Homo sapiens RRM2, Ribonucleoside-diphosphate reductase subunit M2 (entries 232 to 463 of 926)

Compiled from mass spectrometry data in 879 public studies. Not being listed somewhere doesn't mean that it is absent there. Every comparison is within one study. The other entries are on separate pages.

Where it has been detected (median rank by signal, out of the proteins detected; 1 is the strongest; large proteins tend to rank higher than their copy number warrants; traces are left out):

- 786-O cells; no. 870 of 1600 (1 study)
- ACHN cells; no. 1300 of 3400 (1 study)
- activated CD4+ T cells; no. 1300 of 3400 (1 study)
- HaCaT cells; no. 1800 of 7100 (4 studies, 1100 to 2300)
- Huh7 cells (Homo sapiens with SARS coronavirus); no. 1800 of 6500 (1 study)
- dermal microvascular endothelial cells; no. 1800 of 6700 (2 studies, 1600 to 1900)
- MRC-5 cells (Homo sapiens with Simian adenovirus Y25 with Severe acute respiratory syndrome coronavirus 2); no. 1700 of 5900 (1 study)
- MDA-MB-231 cells; no. 1500 of 4700 (33 studies, middle half 1000 to 2100)
- NCI-H660 cells; no. 2100 of 9500 (1 study)
- CHME3 cells; no. 1400 of 3800 (1 study)
- HFFF2 cells (Homo sapiens with Human betaherpesvirus 5); no. 1800 of 6800 (1 study)
- colon organoids; no. 1600 of 5400 (2 studies, 1300 to 1900)
- A549 cells; no. 1800 of 6500 (24 studies, middle half 1100 to 2600)
- Caco-2 cells; no. 1600 of 5200 (5 studies, 690 to 2900)
- QBI-293 cells; no. 1800 of 7000 (1 study)
- JHOC-5 cells; no. 1800 of 6900 (2 studies, 1400 to 2300)
- colorectal cancer organoids; no. 1800 of 6300 (2 studies)
- glioblastoma cells; no. 1800 of 6400 (5 studies, 1500 to 3500)
- NB1 cells; no. 2000 of 8300 (2 studies, 1100 to 3000)
- N/TERT keratinocytes; no. 1500 of 4700 (1 study)
- IGROV1 cells; no. 1600 of 5200 (1 study)
- A549-hACE2 cells; no. 1800 of 6700 (1 study)
- TT cells; no. 2000 of 8100 (1 study)
- SIG-M5 cells; no. 1800 of 5800 (1 study)
- HFE145 cells; no. 1100 of 2400 (1 study)
- Hs 578T cells; no. 1700 of 5600 (2 studies, 320 to 3100)
- HFFF-TERT fibroblasts (Homo sapiens with Vaccinia virus); no. 1900 of 6900 (2 studies, 1800 to 2100)
- KM12L4a cells; no. 1700 of 5600 (1 study)
- Merkel cell carcinoma xenograft tumor (Homo sapiens with Mus musculus); no. 2400 of 11000 (1 study)
- Caco-2 cells (Homo sapiens with Severe acute respiratory syndrome coronavirus 2); no. 1700 of 5100 (4 studies, 630 to 1700)
- HMC3 cells; no. 2100 of 8100 (2 studies, 1000 to 3200)
- soleus muscle; no. 1800 of 5800 (1 study)
- Ewing sarcoma xenograft tumors (Homo sapiens with Mus musculus); no. 1800 of 5600 (1 study)
- ovarian clear cell carcinoma cells; no. 1800 of 6100 (1 study)
- THP-1 cells; no. 1700 of 5500 (14 studies, middle half 1400 to 2400)
- 143B cells; no. 1600 of 4500 (1 study)
- MM6 cells; no. 1800 of 5900 (1 study)
- K029A cells; no. 1900 of 6600 (1 study)
- SUIT-2 cells; no. 1200 of 2500 (1 study)
- Ishikawa cells; no. 1700 of 5400 (2 studies, 1400 to 2100)
- cholangiocytes; no. 2100 of 7500 (1 study)
- low-density neutrophils; no. 1400 of 3200 (1 study)
- SW1463 cells; no. 2200 of 8600 (1 study)
- Mono-Mac-6 cells; no. 1800 of 6000 (1 study)
- NCI-H1975 cells; no. 1800 of 5500 (2 studies, 1600 to 2000)
- Huh7 cells (Homo sapiens with Severe acute respiratory syndrome coronavirus 2); no. 1800 of 5900 (2 studies, 1100 to 2600)
- RD cells; no. 2100 of 7700 (2 studies, 790 to 3500)
- HepAD38 cells; no. 1600 of 4400 (1 study)
- LN-18 cells; no. 1200 of 2300 (1 study)
- A431 cells; no. 1900 of 6200 (4 studies, 1400 to 3100)
- OVCAR-8 cells; no. 2000 of 6300 (2 studies, 1800 to 2100)
- ES-2 cells; no. 1700 of 4800 (1 study)
- H9 embryonic stem cells; no. 1700 of 4600 (1 study)
- MEL202 R625G-DEG cells; no. 2200 of 7900 (1 study)
- SU.86.86 cells; no. 2200 of 7900 (1 study)
- pluripotent stem cells; no. 1900 of 5600 (1 study)
- Calu-3 cells; no. 2200 of 7400 (2 studies, 2000 to 2300)
- SW48 cells; no. 1500 of 3400 (1 study)
- Calu-3 cells (Homo sapiens with Severe acute respiratory syndrome coronavirus 2); no. 2200 of 7400 (4 studies, 1500 to 2400)
- HEL92.1.7 cells; no. 2000 of 5800 (1 study)
- 2-cell embryo; no. 2000 of 6100 (1 study)
- A-498 cells; no. 1900 of 5300 (2 studies, 1200 to 2600)
- KM12 cells; no. 2100 of 6700 (1 study)
- Expi293F cells; no. 1500 of 3400 (1 study)
- A549 cells (Homo sapiens with Influenza B virus); no. 1900 of 5300 (1 study)
- EBC-1 cells; no. 2200 of 7100 (1 study)
- H4 neuroglioma cells; no. 1500 of 3500 (1 study)
- HFE cells; no. 1100 of 1700 (1 study)
- HSMM-C3 cells; no. 1700 of 4100 (1 study)
- RPMI-8226 cells; no. 2100 of 6200 (2 studies, 1600 to 2600)
- HLE-B3 cells; no. 1800 of 4600 (1 study)
- HT-1080 cells; no. 1900 of 5000 (5 studies, 1200 to 2000)
- HPDE cells; no. 1300 of 2500 (1 study)
- HK-2 cells (Homo sapiens with Severe acute respiratory syndrome coronavirus 2); no. 1700 of 4300 (1 study)
- WM239A cells; no. 2200 of 7200 (1 study)
- OV81.2 cells; no. 2200 of 7200 (1 study)
- WaGa cells (Homo sapiens with Merkel cell polyomavirus); no. 1700 of 4200 (1 study)
- head and neck squamous cell carcinoma tumor; no. 2600 of 9200 (1 study)
- SiHa cells (Homo sapiens with Human papillomavirus type 16); no. 1700 of 3900 (1 study)
- A549-ACE2 cells; no. 2000 of 5700 (3 studies, 1800 to 2400)
- myoblasts; no. 1200 of 2000 (1 study)
- A1847 cells; no. 1800 of 4400 (1 study)
- DKFZ-BT66 cells; no. 2000 of 5700 (1 study)
- prostate cancer organoids; no. 2300 of 7100 (1 study)
- Huh7 xenograft tumor (Homo sapiens with Mus musculus); no. 1800 of 4400 (1 study)
- lentoid bodies; no. 2600 of 8700 (1 study)
- foreskin fibroblasts; no. 2400 of 7200 (1 study)
- OCI-AML3 cells; no. 1800 of 4300 (3 studies, 1500 to 2600)
- cancer-associated fibroblasts; no. 2300 of 6700 (2 studies)
- colorectal adenoma; no. 2000 of 5200 (2 studies, 1900 to 2200)
- pancreatic cancer cells; no. 2300 of 7000 (2 studies, 2200 to 2500)
- SQ20B cells; no. 1600 of 3200 (1 study)
- breast tumor; no. 1800 of 4100 (3 studies, 1500 to 2600)
- Capan-2 cells; no. 1700 of 3700 (2 studies, 1500 to 1900)
- BeWo b30 cells; no. 1800 of 4000 (1 study)
- 22Rv1 cells; no. 2100 of 5200 (7 studies, 630 to 3300)
- frontal lobe; no. 1600 of 3000 (1 study)
- iPS cells; no. 1800 of 3800 (4 studies, 780 to 2100)
- SCC13 cells; no. 1900 of 4400 (1 study)
- colon goblet cells; no. 2400 of 6800 (1 study)
- HFF-1 cells (Homo sapiens with Monkeypox virus); no. 1600 of 3000 (1 study)
- Mast97 cells; no. 2800 of 8700 (1 study)
- pericytes (Homo sapiens with Human immunodeficiency virus 1 with Severe acute respiratory syndrome coronavirus 2); no. 2400 of 6500 (1 study)
- SNU-423 cells; no. 2400 of 6600 (1 study)
- BT-549 cells; no. 2300 of 5900 (4 studies, 800 to 2600)
- fibroblasts (Homo sapiens with Murine respirovirus); no. 2600 of 7300 (1 study)
- Kasumi-1 cells; no. 2000 of 4500 (3 studies, 1000 to 2100)
- keratinocytes; no. 2000 of 4200 (2 studies, 1400 to 2600)
- HaCaT cells (Homo sapiens with Human alphaherpesvirus 1); no. 2300 of 5800 (1 study)
- CHLA-266 cells; no. 1600 of 2700 (1 study)
- iPSC-derived midbrain progenitor cells; no. 2500 of 6700 (1 study)
- KCNR cells; no. 2900 of 8700 (1 study)
- jejunal enteroids; no. 2500 of 6700 (1 study)
- MD55A3 cells; no. 2700 of 7700 (1 study)
- HUVEC; no. 2600 of 7300 (4 studies, 1500 to 4700)
- iPSC-derived cardiomyocytes; no. 2900 of 8600 (2 studies, 2500 to 3300)
- HFFF-TERT fibroblasts; no. 2600 of 6900 (2 studies, 2400 to 2700)
- PL45 cells; no. 1500 of 2500 (1 study)
- Huh7 cells (Homo sapiens with MERS coronavirus); no. 2600 of 6900 (1 study)
- NIH:OVCAR-3 cells; no. 2200 of 4900 (1 study)
- umbilical vein endothelial cells; no. 2300 of 5600 (4 studies, 1700 to 2600)
- SU-DIPGXIII cells; no. 1600 of 2600 (1 study)
- UT-7 cells; no. 2400 of 5900 (1 study)
- CuFi-5 cells; no. 1900 of 3700 (1 study)
- Hs 766T cells; no. 1600 of 2700 (1 study)
- MKN45 cells; no. 1600 of 2400 (1 study)
- diffuse intrinsic pontine glioma cells; no. 1600 of 2600 (1 study)
- NUGC cells; no. 1500 of 2200 (1 study)
- A549-ACE2 cells (Homo sapiens with Severe acute respiratory syndrome-related coronavirus); no. 2400 of 5700 (1 study)
- brain microvascular endothelial cells; no. 2200 of 4900 (5 studies, 1000 to 2900)
- A549 cells (Homo sapiens with Severe acute respiratory syndrome coronavirus 2); no. 2200 of 4500 (3 studies, 1300 to 2700)
- cerebral organoids; no. 2600 of 6100 (4 studies, 1800 to 3300)
- enteroids; no. 2600 of 6300 (1 study)
- OCI-AML2 cells; no. 2400 of 5200 (2 studies, 2000 to 2800)
- glioblastoma stem cells; no. 1900 of 3400 (1 study)
- NCH82 cells; no. 1700 of 2600 (1 study)
- H1975 cells; no. 1800 of 3000 (1 study)
- SK-N-SH cells (Homo sapiens with Severe acute respiratory syndrome coronavirus 2); no. 2300 of 4600 (1 study)
- teratoma; no. 2000 of 3400 (1 study)
- A549-ACE2 cells (Homo sapiens with Severe acute respiratory syndrome coronavirus 2); no. 2500 of 5700 (3 studies, 2100 to 2700)
- MCF7 and T47D cells; no. 2900 of 7400 (1 study)
- rectal cancer; no. 2100 of 4000 (1 study)
- placenta barrier model; no. 2800 of 7000 (1 study)
- THP-1 cells (Homo sapiens with Semliki Forest virus); no. 2400 of 4900 (1 study)
- skin organoid epidermis; no. 2900 of 7100 (1 study)
- HFFF-TERT fibroblasts (Homo sapiens with Human betaherpesvirus 5); no. 3000 of 7800 (1 study)
- ovarian tumor; no. 3100 of 8100 (2 studies, 2100 to 4100)
- HD-MB03 cells; no. 2300 of 4300 (2 studies, 1500 to 3100)
- KYSE-270 cells; no. 3200 of 8300 (1 study)
- SK-OV-3 cells; no. 2400 of 4800 (3 studies, 1300 to 2500)
- colorectal tumor; no. 2700 of 6100 (3 studies, 2700 to 3200)
- BT40 cells; no. 2400 of 4600 (1 study)
- luminal progenitor cells; no. 2700 of 5800 (1 study)
- HFF-1 cells; no. 2600 of 5400 (3 studies, 1500 to 4200)
- SET-2 cells; no. 2700 of 5900 (1 study)
- fibroblasts (Homo sapiens with human cytomegalovirus); no. 2900 of 6600 (1 study)
- germinal vesicle oocytes; no. 2800 of 6000 (1 study)
- epithelial cells; no. 1900 of 2900 (1 study)
- DAOY cells; no. 2800 of 5900 (2 studies, 1600 to 3900)
- neural progenitor cells; no. 3100 of 7300 (3 studies, 1400 to 3500)
- fibroblasts (Homo sapiens with Human betaherpesvirus 5); no. 3000 of 6900 (1 study)
- bone marrow plasma cells; no. 2800 of 5900 (1 study)
- GSC456 glioblastoma stem cells; no. 3000 of 7000 (1 study)
- trophoblast stem cells; no. 2400 of 4400 (1 study)
- induced neurons; no. 3300 of 8100 (2 studies, 2400 to 4100)
- pericytes (Homo sapiens with Severe acute respiratory syndrome coronavirus 2); no. 2900 of 6500 (1 study)
- bone marrow mesenchymal stem cells; no. 3100 of 7100 (1 study)
- vertebra; no. 2800 of 5700 (1 study)
- renal proximal tubular epithelial cells (Homo sapiens with BK polyomavirus); no. 3200 of 7500 (1 study)
- urothelial cells (Homo sapiens with BK polyomavirus); no. 3200 of 7500 (1 study)
- liver sinusoidal endothelial cells; no. 3000 of 6800 (1 study)
- HCCLM3 cells; no. 2800 of 5800 (1 study)
- KGN cells; no. 2300 of 3800 (2 studies, 1800 to 2800)
- ME-1 cells; no. 2800 of 5800 (1 study)
- osteoblasts; no. 3100 of 7100 (1 study)
- lung; no. 3500 of 8800 (3 studies, 2500 to 6500)
- TEX cells; no. 3100 of 6800 (1 study)
- 2102Ep cells; no. 2100 of 3200 (1 study)
- blastocyst; no. 2800 of 5800 (1 study)
- brain endothelial cells; no. 3500 of 8500 (1 study)
- JeKo-1 cells; no. 2800 of 5500 (1 study)
- D283 Med cells; no. 3700 of 9600 (1 study)
- breast; no. 3100 of 6600 (2 studies, 2400 to 3700)
- induced regulatory T cells; no. 2200 of 3500 (1 study)
- HPAF-II cells; no. 2300 of 3800 (2 studies, 1700 to 3000)
- HMy2.C1R cells; no. 3400 of 7700 (1 study)
- telencephalic organoids; no. 3000 of 5900 (1 study)
- pancreatic duct-like organoids; no. 2700 of 5000 (2 studies, 2600 to 2900)
- MUTZ-3 cells; no. 2500 of 4200 (1 study)
- ARPE-19 cells; no. 3200 of 6600 (2 studies, 2900 to 3500)
- MEG-01 cells; no. 3400 of 7300 (2 studies, 1900 to 4900)
- mesenchymal stem cells; no. 3100 of 6300 (1 study)
- pelvis; no. 3000 of 5400 (1 study)
- HEK293T cells (Homo sapiens with Severe acute respiratory syndrome coronavirus 2); no. 2900 of 5200 (1 study)
- THP-1 macrophages; no. 3000 of 5500 (4 studies, 2300 to 3700)
- CaOV3 cells; no. 2900 of 5000 (1 study)
- skin fibroblasts; no. 2800 of 4500 (3 studies, 1700 to 5400)
- aortic endothelial cells; no. 3200 of 6100 (2 studies, 2400 to 4100)
- dermal fibroblasts; no. 3300 of 6400 (3 studies, 1400 to 4600)
- 451Lu cells; no. 2600 of 4000 (1 study)
- HCC1937 cells; no. 2600 of 4100 (1 study)
- skull; no. 3000 of 5100 (1 study)
- NCI-H292 cells; no. 3200 of 6000 (1 study)
- PEO1 cells; no. 3300 of 6300 (1 study)
- medulloblastoma; no. 3700 of 7700 (2 studies, 3300 to 4000)
- pelvis bone marrow; no. 3100 of 5500 (1 study)
- urothelial cells; no. 3700 of 7500 (1 study)
- melanoma; no. 3700 of 7400 (2 studies, 2200 to 5100)
- hESC-derived organoids; no. 3600 of 7200 (1 study)
- acute myeloid leukemia cells; no. 2800 of 4300 (1 study)
- RH36 cells; no. 2800 of 4300 (1 study)
- leukemic stem/progenitor cells; no. 3800 of 7800 (1 study)
- iPSC-derived myoblasts; no. 3300 of 5700 (1 study)
- gingival fibroblasts (Homo sapiens with Human alphaherpesvirus 1); no. 3200 of 5200 (1 study)
- Hep3B2.1-7 cells; no. 3600 of 6600 (1 study)
- PSN1 cells; no. 4200 of 8900 (1 study)
- OVSAHO cells; no. 3200 of 5000 (1 study)
- medulloblastoma tumor; no. 4100 of 8300 (1 study)
- renal proximal tubular epithelial cells; no. 3900 of 7500 (1 study)
- kidney organoids; no. 2900 of 4200 (1 study)
- patient-derived tumoroids; no. 3800 of 6600 (1 study)
- OV231 cells; no. 4000 of 7200 (1 study)
- pericytes; no. 3800 of 6500 (1 study)
- AMO-1 cells; no. 3500 of 5300 (1 study)
- colon mucosa; no. 3300 of 4900 (1 study)
- iPSC-derived microglia; no. 3900 of 6700 (2 studies, 3300 to 4500)
- tonsil; no. 3500 of 5000 (1 study)
- liver metastasis; no. 4100 of 7000 (1 study)
- cardiac organoids; no. 4100 of 6600 (1 study)
- cortical organoids; no. 3900 of 6100 (1 study)
- testis; no. 3900 of 5700 (1 study)
- kidney endothelial cells; no. 4800 of 8500 (1 study)